Kcnq2 – Potassium voltage-gated channel subfamily KQT member 2, Mus musculus

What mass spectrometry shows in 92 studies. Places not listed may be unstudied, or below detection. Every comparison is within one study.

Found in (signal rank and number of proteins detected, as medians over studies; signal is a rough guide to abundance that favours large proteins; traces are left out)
thalamus — rank 1700 of 8800 (1 study)
quadriceps muscle — rank 1000 of 3100 (1 study)
hypothalamus — rank 2000 of 6700 (4 studies, 1700 to 2500)
cortical GFP-negative cells — rank 1800 of 4700 (1 study)
hippocampal neurons — rank 2400 of 7300 (2 studies, 1500 to 3300)
prefrontal cortex — rank 2200 of 5600 (4 studies, 1700 to 2700)
hippocampus — rank 2100 of 5000 (27 studies, middle half 1700 to 2400)
brain — rank 2300 of 6000 (22 studies, middle half 1800 to 2900)
striatum — rank 2400 of 6100 (6 studies, 2000 to 3100)
cerebral cortex — rank 2600 of 6300 (11 studies, middle half 2000 to 2900)
frontal cortex — rank 2400 of 5400 (2 studies)
dentate gyrus — rank 2100 of 3800 (2 studies, 2000 to 2300)
cerebellum — rank 2900 of 6000 (2 studies, 2400 to 3500)
forebrain excitatory neurons — rank 2900 of 4700 (1 study)
cultured hippocampal neurons — rank 2900 of 4400 (1 study)
nucleus accumbens — rank 3400 of 5400 (1 study)
cortex — rank 3500 of 5400 (2 studies, 2600 to 4400)
cortical neurons — rank 3900 of 6600 (2 studies, 3000 to 4900)
primary neurons — rank 5900 of 9200 (1 study)
kidney — rank 6400 of 11000 (1 study)

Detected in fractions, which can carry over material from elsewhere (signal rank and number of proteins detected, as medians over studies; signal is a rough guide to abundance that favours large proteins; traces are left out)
cerebral cortex, synaptoneurosomes — rank 1600 of 8600 (1 study)
hippocampus, synaptosomes — rank 1500 of 6600 (2 studies, 1200 to 1800)
striatum, synaptosomes — rank 1900 of 7800 (1 study)

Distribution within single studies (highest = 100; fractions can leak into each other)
brain 100, liver 22, kidney 16
hippocampus 100, cerebral cortex 68, cerebellum 38
brain 100, liver 19, kidney 16
septum 100, tectum 93, striatum 93, hippocampus 90, down to cerebellum 43

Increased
4 weeks vs 1 week of age — brain of C57BL/6J mice — 1.5-fold (n=9)

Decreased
cyclopiazonic acid (36 h) vs untreated — cranial motor neurons induced from mouse embryonic stem cells — 1.4-fold (n=2)

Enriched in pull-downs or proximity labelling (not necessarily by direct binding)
astrocyte TurboID endfoot pull-down vs tdTomato control pull-down, both PBS-injected — streptavidin pull-downs of biotinylated proteins from isolated cortical blood vessels of adult mice with astrocyte-specific AAV expression — quantified only in TurboID PBS (n=3)
UV cross-linked vs non-cross-linked, R6/2 model — RNA-bound peptides from brain cells of 12-week-old wild-type and R6/2 Huntington's disease model mice — quantified only in HD UV (n=5)
Nex-TurboID vs wild type without TurboID — streptavidin pull-downs of biotinylated proteins from brain of adult mice — 2.4-fold (n=3)
TH-Cre;Rosa26-TurboID biotinylated-protein pull-down vs wild-type without TurboID — streptavidin pull-downs from brainstem of adult mice — 2.1-fold (n=3)
Kcnq2-FLAG pull-down vs non-FLAG wild-type control — anti-FLAG pull-downs from NP40 lysates of cerebral cortex of adult mice — quantified only in Kcnq2-FLAG (n=4)
Kcnq2-FLAG pull-down vs non-FLAG wild-type control — anti-FLAG pull-downs from CHAPS lysates of hippocampus of adult mice — quantified only in Kcnq2-FLAG (n=2)

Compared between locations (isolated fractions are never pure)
cerebellum vs frontal cortex — Mus musculus — 2-fold lower (n=8)
dorsal spinal cord vs dorsal root ganglia — Mus musculus — 3.8-fold higher (n=6)
hippocampus vs cerebral cortex — Mus musculus — 1.6-fold higher (n=16)
kidney vs brain — Mus musculus — 6.2-fold lower (n=2)
kidney vs brain — Mus musculus — 6.3-fold lower (n=2)
liver vs brain — Mus musculus — 4.6-fold lower (n=2)
liver vs brain — Mus musculus — 5.2-fold lower (n=2)

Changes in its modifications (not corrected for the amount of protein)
S457 phosphorylation (Q9Z351): P301S (PS19) tauopathy model vs wild type — brain (anterior left hemisphere) of mice — 1.5-fold higher (n=4)
S703 phosphorylation (Q9Z351): high KCl (56 mM, 5 min) vs low KCl (5.6 mM, 5 min) — cultured hippocampal neurons from mouse embryos (DIV21) — 1.5-fold lower (n=4)